# Non-selective voltage-gated ion channel VDAC2 (VDAC2), Sus scrofa

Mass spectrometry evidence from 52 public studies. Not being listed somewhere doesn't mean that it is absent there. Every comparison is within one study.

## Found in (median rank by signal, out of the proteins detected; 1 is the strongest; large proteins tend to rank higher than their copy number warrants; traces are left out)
* anterior pituitary cells  #40 of 6400 (1 study)
* sperm  #30 of 1700 (1 study)
* sperm  #31 of 1800 (1 study)
* heart  #28 of 1400 (1 study)
* pancreatic ductal organoids  #76 of 8300 (1 study)
* IPEC-J2 cells (Sus scrofa with Salmonella enterica)  #41 of 2100 (1 study)
* caudate nucleus  #77 of 5100 (1 study)
* longissimus dorsi muscle  #83 of 5100 (1 study)
* right atrium  #94 of 5200 (1 study)
* IPEC-J2 cells  #60 of 2000 (1 study)
* cerebral cortex  #94 of 4600 (1 study)
* kidney  #89 of 3300 (1 study)
* left atrium  #120 of 5200 (1 study)
* granulosa cells  #100 of 3700 (2 studies, 86 to 120)
* right ventricle  #130 of 5000 (1 study)
* glomerulus  #71 of 1400 (1 study)
* heart left ventricle  #95 of 2400 (2 studies, 82 to 110)
* heart  #89 of 1700 (3 studies, 63 to 92)
* muscle satellite cells  #110 of 2700 (1 study)
* monocyte-derived macrophages (Sus scrofa with Suid alphaherpesvirus 1)  #32 of 200 (1 study)
* peripheral blood mononuclear cells  #130 of 2800 (1 study)
* pancreas  #210 of 6500 (2 studies, 190 to 220)
* left ventricle  #190 of 5000 (1 study)
* skeletal muscle (thigh)  #120 of 1700 (1 study)
* adenohypophysis  #150 of 2600 (1 study)
* skeletal muscle (upper arm)  #130 of 1600 (1 study)
* WSL cells  #200 of 3300 (2 studies, 190 to 200)
* lung  #240 of 4600 (1 study)
* bladder urothelium  #79 of 490 (1 study)
* jejunum  #210 of 3500 (1 study)
* WSL-R cells  #75 of 390 (1 study)
* cecum  #230 of 3500 (1 study)
* lung  #260 of 4200 (2 studies, 250 to 260)
* airway leukocytes  #200 of 2400 (1 study)
* skeletal muscle  #170 of 1800 (4 studies, 110 to 300)
* monocyte-derived macrophages (Sus scrofa with African swine fever virus)  #88 of 420 (2 studies, 39 to 140)
* liver  #270 of 3700 (2 studies, 150 to 400)
* breast  #220 of 2200 (1 study)
* monocyte-derived macrophages  #78 of 270 (2 studies, 27 to 130)
* maxillary alveolar bone  #100 of 430 (1 study)
* vocal fold  #200 of 1600 (1 study)
* lung upper lobe  #280 of 2900 (1 study)
* biceps femoris muscle  #160 of 910 (1 study)
* lung lower lobe  #300 of 3200 (1 study)
* mandibular alveolar bone  #110 of 400 (1 study)
* triceps brachii muscle  #170 of 950 (1 study)
* feces (microbial community with Sus scrofa domesticus)  #73 of 160 (1 study)
* stomach pylorus  #320 of 3000 (1 study)
* artery  #300 of 2100 (1 study)
* small intestine submucosa  #240 of 1300 (1 study)
* proximal colon  #420 of 3500 (1 study)
* retina  #200 of 610 (3 studies, 67 to 410)
* duodenum  #470 of 3500 (1 study)
* ileum  #500 of 3300 (1 study)
* fermented sausage (Sus scrofa with Lactococcus lactis)  #400 of 1900 (1 study)
* articular cartilage  #220 of 520 (1 study)
* liver  #390 of 1500 (1 study)
* endometrium  #780 of 5100 (1 study)
* distal colon  #700 of 3200 (1 study)
* skeletal muscle  #390 of 780 (1 study)
* stomach fundus  #760 of 2400 (1 study)
* jejunum  #620 of 1300 (1 study)
* jejunum (Sus scrofa domesticus with Porcine epidemic diarrhea virus)  #620 of 1300 (1 study)
* blood plasma  #630 of 1000 (1 study)

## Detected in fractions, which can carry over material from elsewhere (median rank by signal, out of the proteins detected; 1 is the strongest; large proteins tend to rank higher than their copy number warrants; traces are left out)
* gastric parietal cells, tubulovesicles  #9 of 2400 (1 study)
* gastric parietal cells, stimulation-associated vesicles  #15 of 2400 (1 study)
* stomach, extracellular matrix  #94 of 560 (1 study)
* artery, decellularized extracellular matrix  #230 of 2400 (1 study)
* breast, decellularized extracellular matrix  #270 of 1300 (1 study)

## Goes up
* adult pig vs piglet source tissue — decellularized stomach extracellular matrix from pigs — quantified only in adult pig (n=3)

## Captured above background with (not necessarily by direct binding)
* CP204L-GFP pull-down vs GFP alone, both mock-infected — GFP-trap pull-downs from wild boar lung WSL cells stably expressing GFP or CP204L-GFP — 4.2-fold (n=3)
* CP204L-GFP pull-down vs GFP alone, both infected with ASFV — GFP-trap pull-downs from wild boar lung WSL cells stably expressing GFP or CP204L-GFP — 4.4-fold (n=4)
* VPS39-GFP pull-down vs GFP alone, uninfected — anti-GFP pull-downs from porcine WSL lung-derived cells expressing VPS39-GFP vs anti-GFP pull-downs from porcine WSL lung-derived cells expressing GFP — 7.7-fold (n=3)
* VPS39-GFP pull-down vs GFP alone, ASFV-infected — anti-GFP pull-downs from porcine WSL lung-derived cells expressing VPS39-GFP vs anti-GFP pull-downs from porcine WSL lung-derived cells expressing GFP — 5.8-fold (n=4)